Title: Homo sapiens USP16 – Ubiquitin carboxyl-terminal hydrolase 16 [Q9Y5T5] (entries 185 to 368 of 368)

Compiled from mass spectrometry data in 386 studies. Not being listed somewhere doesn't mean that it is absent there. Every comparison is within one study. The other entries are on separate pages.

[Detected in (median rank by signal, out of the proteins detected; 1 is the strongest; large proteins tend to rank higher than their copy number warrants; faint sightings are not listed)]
* A549 cells (Homo sapiens with Influenza A virus); no. 4600 of 8800 (2 studies, 3800 to 5400)
* articular chondrocytes; no. 4200 of 7200 (1 study)
* iPSC-derived microglia; no. 4000 of 6500 (1 study)
* HL-60 cells; no. 3700 of 5800 (2 studies, 3600 to 3900)
* HEK293T cells (Homo sapiens with Severe acute respiratory syndrome coronavirus 2); no. 3600 of 5200 (1 study)
* PLB-985 cells; no. 3800 of 5900 (1 study)
* GP2d cells; no. 3900 of 6200 (1 study)
* SKM-1 cells; no. 3800 of 6000 (1 study)
* OCI-AML3 cells; no. 3800 of 6000 (1 study)
* Merkel cell carcinoma xenograft tumor (Homo sapiens with Mus musculus); no. 5100 of 11000 (1 study)
* fibroblasts (Homo sapiens with human cytomegalovirus); no. 4000 of 6600 (1 study)
* pancreatic cancer cells; no. 4200 of 7000 (2 studies)
* SaOS-2 cells; no. 4200 of 7000 (1 study)
* OCI-AML5 cells; no. 3800 of 5900 (1 study)
* DU145 cells; no. 3900 of 6200 (2 studies, 3800 to 4100)
* KG-1 cells; no. 3900 of 6000 (1 study)
* HepG2 cells; no. 4500 of 8000 (10 studies, middle half 3800 to 4900)
* NB4 cells; no. 3900 of 6000 (1 study)
* A549 cells; no. 4300 of 7300 (16 studies, middle half 4000 to 4900)
* MCF7 cells; no. 4500 of 7900 (8 studies, middle half 3900 to 4600)
* EOL-1 cells; no. 3900 of 5900 (1 study)
* EBC-1 cells; no. 4200 of 7100 (1 study)
* SD-1 cells; no. 3800 of 5700 (1 study)
* HaCaT cells; no. 4700 of 8400 (3 studies, 2800 to 5800)
* pericytes; no. 4100 of 6500 (1 study)
* RPMI-8226 cells; no. 4000 of 6200 (2 studies, 2900 to 5200)
* SET-2 cells; no. 4000 of 5900 (1 study)
* HEL cells; no. 3800 of 5500 (1 study)
* cholangiocytes; no. 4500 of 7500 (1 study)
* organotypic epidermis; no. 4200 of 6700 (1 study)
* iPSC-derived myoblasts; no. 3900 of 5700 (1 study)
* Ewing sarcoma xenograft tumors (Homo sapiens with Mus musculus); no. 3900 of 5600 (1 study)
* RS4;11 cells; no. 4000 of 5800 (1 study)
* HFFF-TERT fibroblasts (Homo sapiens with human cytomegalovirus); no. 4000 of 5800 (1 study)
* KG-1a cells; no. 4000 of 6000 (1 study)
* SK-MEL-2 cells; no. 4200 of 6600 (1 study)
* 22Rv1 cells; no. 4400 of 7000 (2 studies, 4100 to 4700)
* HMy2.C1R cells; no. 4600 of 7700 (1 study)
* MelJuSo cells; no. 4300 of 6700 (1 study)
* retinal pigment epithelium; no. 4500 of 7100 (1 study)
* pericytes (Homo sapiens with Severe acute respiratory syndrome coronavirus 2); no. 4300 of 6500 (1 study)
* trophectoderm-like cells; no. 4900 of 8600 (1 study)
* SNU-423 cells; no. 4300 of 6600 (1 study)
* pericytes (Homo sapiens with Human immunodeficiency virus 1 with Severe acute respiratory syndrome coronavirus 2); no. 4300 of 6500 (1 study)
* Ewing sarcoma cells; no. 4600 of 7300 (1 study)
* CD4+ T cells; no. 4700 of 7700 (2 studies, 4200 to 5200)
* dermal fibroblasts; no. 4300 of 6400 (3 studies, 3600 to 5400)
* thoracic aorta; no. 4400 of 6800 (1 study)
* OV231 cells; no. 4600 of 7200 (1 study)
* iPSC-derived astrocytes (Homo sapiens with JC polyomavirus); no. 4700 of 7600 (1 study)
* bone marrow plasma cells; no. 4200 of 5900 (1 study)
* A549-hACE2 cells (Homo sapiens with Severe acute respiratory syndrome coronavirus 2); no. 4400 of 6700 (1 study)
* OCI-AML2 cells; no. 4200 of 6100 (1 study)
* lung; no. 5400 of 9800 (2 studies, 4700 to 6100)
* hESC-derived organoids; no. 4600 of 7200 (1 study)
* A549-hACE2 cells; no. 4500 of 6700 (1 study)
* NCI-H2030 cells; no. 4300 of 6200 (1 study)
* DLD-1 cells; no. 5200 of 8900 (3 studies, 4000 to 5300)
* A2780 cells; no. 4800 of 7600 (2 studies, 4600 to 5000)
* valve interstitial cells; no. 4800 of 7600 (1 study)
* midbrain organoids; no. 4400 of 6300 (1 study)
* synovial membrane; no. 4600 of 7000 (1 study)
* NB1 cells; no. 5100 of 8300 (2 studies, 4200 to 6000)
* mesangial cells; no. 4600 of 6800 (1 study)
* COR-L24 cells; no. 5200 of 8500 (1 study)
* liver sinusoidal endothelial cells; no. 4700 of 6800 (1 study)
* metastatic pancreatic ductal adenocarcinoma tumor; no. 4800 of 7000 (1 study)
* lentoid bodies; no. 5300 of 8700 (1 study)
* MEG-01 cells; no. 4900 of 7400 (1 study)
* MCF10A cells; no. 5200 of 8300 (2 studies, 4200 to 6200)
* BT-474 cells; no. 5200 of 8000 (2 studies, 4000 to 6300)
* BE(2)-C cells; no. 5000 of 7400 (1 study)
* brain endothelial cells; no. 5300 of 8500 (1 study)
* SK-N-BE(2) cells; no. 5000 of 7600 (1 study)
* aortic endothelial cells; no. 5400 of 8600 (1 study)
* iPSC-derived cardiomyocytes; no. 6100 of 11000 (1 study)
* TT cells; no. 5300 of 8100 (1 study)
* MV4-11 cells; no. 5000 of 7400 (3 studies, 3900 to 5200)
* lung endothelial cells; no. 5400 of 8500 (1 study)
* ovarian tumor; no. 5300 of 8100 (2 studies, 5000 to 5700)
* Caco-2 cells (Homo sapiens with Severe acute respiratory syndrome coronavirus 2); no. 5100 of 7400 (1 study)
* kidney endothelial cells; no. 5500 of 8500 (1 study)
* SU.86.86 cells; no. 5400 of 7900 (1 study)
* colorectal tumor; no. 6000 of 10000 (1 study)
* KYSE-270 cells; no. 5500 of 8300 (1 study)
* iPSC-derived neural cells; no. 5600 of 8300 (1 study)
* liver endothelial cells; no. 5900 of 8400 (1 study)
* HUVEC; no. 6100 of 8900 (2 studies, 5800 to 6300)

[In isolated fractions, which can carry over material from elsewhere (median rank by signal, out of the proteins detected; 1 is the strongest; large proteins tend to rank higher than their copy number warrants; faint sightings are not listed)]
* fibroblasts, cytosol; no. 1500 of 6100 (1 study)
* fibroblasts, cytosol (Homo sapiens with Murine respirovirus); no. 1600 of 5900 (1 study)
* fibroblasts, organelles (Homo sapiens with Murine respirovirus); no. 1800 of 6700 (1 study)
* fibroblasts, organelles; no. 1800 of 6700 (1 study)

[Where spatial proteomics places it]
* nucleus; U2OS cells, THP-1 cells

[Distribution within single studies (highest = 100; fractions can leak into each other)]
* haematopoietic and lymphoid cancer cell lines 100, thyroid cancer cells 81, central nervous system cancer cell lines 73, prostate cancer cell lines 73, down to biliary tract cancer cell lines 39
* HCC1954 cells 100, HCC1569 cells 90, SK-BR-3 cells 73, HCC1187 cells 71, down to HCC70 cells 56
* foreskin fibroblasts 100, embryoid bodies 53, embryonic stem cells 50
* UT-7 cells 100, U-937 cells 78, Mono-Mac-6 cells 71, HEL92.1.7 cells 67, down to Kasumi-1 cells 36
* PLC/PRF/5 cells 100, HLE cells 81, HLF cells 76, PH5CH hepatocytes 54, down to SNU-387 cells 10
* K562 cells 100, NCI-H1975 cells 84, LPS141 cells 82, SK-MEL-2 cells 79, down to MCF7 cells 49
* MIA PaCa-2 cells 100, SW1990 cells 67, PANC-1 cells 41, HPAC cells 24, down to Panc 10.05 cells 17
* HEK293 cells 100, K562 cells 84, GAMG cells 49, RKO cells 47, down to A549 cells 10
* PLC/PRF/5 cells 100, HLE cells 82, HLF cells 76, PH5CH cells 54, down to SNU-387 cells 10

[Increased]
* EBV infection (2 days) vs uninfected, in primary B cells isolated from human peripheral blood and cultured: 1.4-fold (n=3)
* EBV infection (4 days) vs uninfected, in primary B cells isolated from human peripheral blood and cultured: 1.3-fold (n=3)
* polychromatophilic stage vs late basophilic stage, in FACS-sorted erythroid cells from in vitro differentiation of human CD34+ hematopoietic stem and progenitor cells: 1.8-fold (n=4)
* orthochromatic stage vs polychromatophilic stage, in FACS-sorted erythroid cells from in vitro differentiation of human CD34+ hematopoietic stem and progenitor cells: 3.5-fold (n=4)
* BRG1 knockout after 8 months vs early time point, in human HCT116 colorectal cancer cells: 1.4-fold (n=2)
* ATP5MG-tFT expression vs no fusion protein, in human HEK293 Flp-In T-REx cells: quantified only in ATP5MG-tFT (n=4)
* day 3 vs day 0 of doxycycline-induced NGN3 differentiation, in human NGN3-inducible iPSC-derived neurons (NGN3m line) differentiated in culture: 1.6-fold (n=3)

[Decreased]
* cortical organoids (IDMA medium) vs undifferentiated iPSCs, in 10-week cortical organoids differentiated from human induced pluripotent stem cells vs human induced pluripotent stem cells (UCLiOO017-A-1 line): quantified only in iPSC (n=3)
* covalent PIN1 inhibitor CL74 vs DMSO, in cultured human cells: 1.5-fold (n=2)
* YRDC knockdown vs control knockdown, both in high threonine medium, in human GSC456 glioblastoma stem cells: 1.3-fold (n=4)
* hypoxia (1% O2, 1 week) vs normoxia (21% O2), in human HEK293 wild-type cells: 1.8-fold (n=3)
* narciclasine (24 h) vs DMSO, in human HMC3 microglial cells: 1.6-fold (n=3)
* Torin2 (24 h) vs DMSO, in human HMC3 microglial cells: 1.8-fold (n=3)
* day 2 vs day 0 of neuronal differentiation, in H9 human embryonic stem cells differentiating into induced neurons by NGN2 induction: 1.3-fold (n=2)
* day 4 vs day 0 of neuronal differentiation, in H9 human embryonic stem cells differentiating into induced neurons by NGN2 induction: 1.3-fold (n=2)
* day 6 vs day 0 of neuronal differentiation, in H9 human embryonic stem cells differentiating into induced neurons by NGN2 induction: 1.3-fold (n=2)
* day 8 vs day 0 of neuronal differentiation, in H9 human embryonic stem cells differentiating into induced neurons by NGN2 induction: 2.1-fold (n=2); this study has 2 more such comparisons
* day 7 of neuronal induction vs undifferentiated iPSCs, in human iPSC-derived cells carrying doxycycline-inducible NGN2, cultured feeder-free: 1.8-fold (n=3)
* day 14 of neuronal induction vs undifferentiated iPSCs, in human iPSC-derived cells carrying doxycycline-inducible NGN2, cultured feeder-free: 1.7-fold (n=3)
* day 7 of neuronal differentiation vs undifferentiated iPSCs, in human KOLF2.1J iPSCs differentiated into neurons in culture: 3-fold (n=5)
* day 10 of neuronal differentiation vs undifferentiated iPSCs, in human KOLF2.1J iPSCs differentiated into neurons in culture: 3.1-fold (n=5)
* day 14 of neuronal differentiation vs undifferentiated iPSCs, in human KOLF2.1J iPSCs differentiated into neurons in culture: 2.7-fold (n=5)
* day 21 of neuronal differentiation vs undifferentiated iPSCs, in human KOLF2.1J iPSCs differentiated into neurons in culture: 2.3-fold (n=5)
* day 28 of neuronal differentiation vs undifferentiated iPSCs, in human KOLF2.1J iPSCs differentiated into neurons in culture: 1.6-fold (n=5)
* day 5 vs day 3 of doxycycline-induced NGN3 differentiation, in human NGN3-inducible iPSC-derived neurons (NGN3m line) differentiated in culture: 1.8-fold (n=3)
* day 7 of differentiation vs day 0 iPSCs, in human Ff-I01 iPSCs differentiated into hepatocyte-like cells in 2D culture: 1.5-fold (n=3)
* day 9 of differentiation vs day 0 iPSCs, in human Ff-I01 iPSCs differentiated into hepatocyte-like cells in 2D culture: 1.5-fold (n=3)
* PMA vs untreated, in SNORD98-inactivated cells, in human K562 cells with SNORD98 gene inactivated: 1.6-fold (n=4)
* palbociclib (7 days) vs DMSO, in serum-containing medium, in human MDA-MB-231 breast cancer cells: 1.9-fold (n=2)
* palbociclib (7 days) vs DMSO, serum-free medium for the last 24 h, in human MDA-MB-231 breast cancer cells: 1.8-fold (n=3)
* doxycycline-induced CDS2 knockout vs DMSO vehicle, in human OMM2.5 uveal melanoma cells expressing Cas9 with a doxycycline-inducible CDS2 sgRNA: 1.3-fold (n=3)
* RMC-7977 (168 h) vs DMSO, in human PANC-1 pancreatic cancer cells: 1.5-fold (n=3)
* 5 uM brequinar (7 days) vs DMSO, in human PaTu-8902 pancreatic cancer cells: 1.5-fold (n=3)
* day 8 vs day 0 of neuronal induction, 2D culture, in human ReNcell neural stem cells differentiated into neurons: 1.3-fold (n=2)
* day 18 vs day 0 of neuronal induction, 2D culture, in human ReNcell neural stem cells differentiated into neurons: 1.5-fold (n=2)
* palbociclib 6 days vs 2 days, in human RPE1 cells arrested in G1 with palbociclib: 1.6-fold (n=3)
* differentiated vs undifferentiated, wild type, in human SH-SY5Y neuroblastoma cells: 1.7-fold (n=3)
* FT671 vs DMSO, undifferentiated, in human SH-SY5Y neuroblastoma cells: 1.6-fold (n=3)
* differentiation for 10 days vs undifferentiated, wild type, in human SH-SY5Y neuroblastoma cells: 1.7-fold (n=3)
* FB23-2 (8 µM, 24 h) vs DMSO, in patient-derived SU-DIPGXIII diffuse midline glioma cells: quantified only in DMSO control (n=3)
* SW620 vs SW480 cells, in human SW620 colorectal adenocarcinoma cells vs human SW480 colorectal adenocarcinoma cells: 1.3-fold (n=3)
* DON plus prostratin vs untreated, in human U937 promonocytic cells: 1.3-fold (n=3)
* aging vs control, in human WI-38 fibroblast cells: 1.8-fold

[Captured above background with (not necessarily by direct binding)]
* Nsp1 pull-down vs control pull-down, in affinity purifications from human cells expressing SARS-CoV-2 Nsp1: quantified only in Nsp1 (n=3)
* biotin labeling vs no biotin, both after bafilomycin A1 pretreatment, in streptavidin pull-downs from human cells expressing miniTurbo-OPTN-GFP: 5.6-fold (n=4)
* BirA*-FLAG-HDLBP induced (doxycycline) vs uninduced, both with biotin, in streptavidin pull-downs of biotinylated proteins from human HEK293 Flp-In T-REx cells carrying BirA*-FLAG-HDLBP: quantified only in HDLBP BioID (n=2)
* wild-type FUBI-eS30-StHA pull-down vs HASt-GFP pull-down, in StrepTactin pull-downs from human HEK293 Flp-In T-REx cells: quantified only in FUBI-eS30 WT (n=3)
* G73,74A FUBI-eS30-StHA pull-down vs HASt-GFP pull-down, in StrepTactin pull-downs from human HEK293 Flp-In T-REx cells: quantified only in G73,74A mutant (n=3)
* G74V FUBI-eS30-StHA pull-down vs HASt-GFP pull-down, in StrepTactin pull-downs from human HEK293 Flp-In T-REx cells: quantified only in G74V mutant (n=3)
* RNPS1 C-terminal deletion-TurboID vs NLS-TurboID control, in streptavidin pull-downs of biotinylated proteins from human HEK293 Flp-In T-REx cells expressing FLAG-TurboID constructs: quantified only in RNPS1 DelC (n=4)
* TurboID-SCAPER pull-down vs untagged cells, both with combretastatin A4, in streptavidin pull-downs of biotinylated proteins from human Flp-In T-REx HEK293 cells: 2.8-fold (n=2)
* AMP-Rlig1 pull-down vs bead control, menadione-treated cells, in pull-downs with recombinant AMP-Rlig1 from lysates of human HEK293 Rlig1-knockout cells vs pull-downs with beads alone from lysates of human HEK293 Rlig1-knockout cells: quantified only in AMP-Rlig1 (n=3)
* K57A-Rlig1 pull-down vs bead control, menadione-treated cells, in pull-downs with recombinant K57A-Rlig1 from lysates of human HEK293 Rlig1-knockout cells vs pull-downs with beads alone from lysates of human HEK293 Rlig1-knockout cells: quantified only in K57A-Rlig1 (n=3)
* TurboID-RNF10 (24 h) pull-down vs TurboID-eGFP (6 h induction) pull-down, in streptavidin pull-downs of biotinylated proteins from human HEK293 Flp-In cells expressing TurboID-RNF10 vs streptavidin pull-downs of biotinylated proteins from human HEK293 Flp-In cells expressing TurboID-eGFP: 2.3-fold (n=3)
* ubiquitin pull-down vs empty beads, in Strep-Tactin pull-downs from human HEK293T cell lysate: quantified only in ubiquitin (n=3)
* ubiquitin bait vs empty beads, in affinity enrichments from human SH-SY5Y cell extracts: quantified only in Ub (n=3)
* pS65-ubiquitin bait vs empty beads, in affinity enrichments from human SH-SY5Y cell extracts: quantified only in pUb (n=3)
* APEX2-CCNF biotinylation with biotin-phenol vs without biotin-phenol, in streptavidin pull-downs from human SH-SY5Y cells stably expressing myc-APEX2-CCNF: quantified only in with biotin-phenol (n=3)
* HA-Ub-PA probe pull-down vs no-probe control, in anti-HA pull-downs from human SH-SY5Y neuroblastoma cell lysates: quantified only in probe, DMSO (n=2)
* G3BP1-APEX vs NES-APEX pull-down, both with QUMA-1 and arsenate stress, in streptavidin pull-downs of APEX-biotinylated proteins from tetracycline-induced human U2OS cells under sodium arsenate stress: 2.2-fold (n=4)

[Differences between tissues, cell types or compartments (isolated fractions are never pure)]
* nucleus vs cytosol, resting cells, in Homo sapiens CD4+ T cells: 2.5-fold lower (n=3)
* membrane/organelle fraction vs cytosol, resting cells, in Homo sapiens CD4+ T cells: 2.8-fold lower (n=3)
* fibroblasts vs iPSCs, in Homo sapiens: 1.4-fold higher (n=3)
* foreskin fibroblasts vs H9 embryonic stem cells, in Homo sapiens: 2-fold higher (n=3)
* foreskin fibroblasts vs HS980 embryonic stem cells, in Homo sapiens: 1.4-fold higher (n=3)
* HepG2 cells vs PH5CH hepatocytes, in Homo sapiens: 1.8-fold lower (n=3)
* HT-29 cells vs iPSCs, in Homo sapiens: 1.3-fold higher (n=3)
* hiPS cells vs HEK293 cells, both carrying inducible KRAB-dCas9, in Homo sapiens: 5.2-fold lower (n=3)
* RKO cells vs iPSCs, in Homo sapiens: 1.7-fold higher (n=3)

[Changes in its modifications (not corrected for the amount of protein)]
* S189 phosphorylation (Q9Y5T5): 30 min anti-IgM stimulation vs unstimulated, both with DMSO solvent, in human BL-2 Burkitt lymphoma cells: 1.7-fold higher (n=2)
* S415 phosphorylation (Q9Y5T5): CT45 siRNA vs control siRNA, carboplatin, in human 59M ovarian cancer cells: quantified only in siCtrl carboplatin (n=4)
* S415 phosphorylation (Q9Y5T5): cisplatin for 24 h vs untreated, V5-CT45 cells, in human OVCAR5 ovarian cancer cells: 1.9-fold higher (n=4)
* S415 phosphorylation (Q9Y5T5): vvDD-IL2 vaccinia virus infection vs mock, in human PANC-1 pancreatic carcinoma cells: 1.3-fold lower (n=4)
* S415 phosphorylation (Q9Y5T5): okadaic acid vs untreated, in human retinal pigment epithelial cells: 1.5-fold lower (n=3)
* S415 phosphorylation (Q9Y5T5): 2 µM rosiglitazone vs solvent control, in differentiated human SGBS adipocytes at day 12: quantified only in rosiglitazone (n=4)
* S415 phosphorylation (Q9Y5T5): differentiated adipocytes (solvent) vs preadipocytes, in differentiated human SGBS adipocytes at day 12 vs human SGBS preadipocytes: quantified only in preadipocytes (n=4)
* S423 phosphorylation (Q9Y5T5): 30 min anti-IgM stimulation vs unstimulated, both with DMSO solvent, in human BL-2 Burkitt lymphoma cells: 1.4-fold lower (n=2)
* S551 phosphorylation (Q9Y5T5): cardiac progenitor cell EVs (30 min) vs PBS, in human HMEC-1 microvascular endothelial cells: 2.4-fold lower (n=3)
* S552 phosphorylation (Q9Y5T5): 2 µM rosiglitazone vs solvent control, in differentiated human SGBS adipocytes at day 12: 15-fold higher (n=4)
* S552 phosphorylation (Q9Y5T5): 10 µM ALGERNON (72 h) vs untreated, in human U251 glioblastoma cells: 1.5-fold higher (n=4)
* Y606 phosphotyrosine (Q9Y5T5): BTK L528W vs wild-type BTK, both DMSO-treated, in human TMD8 lymphoma cells expressing BTK: 1.5-fold higher (n=2)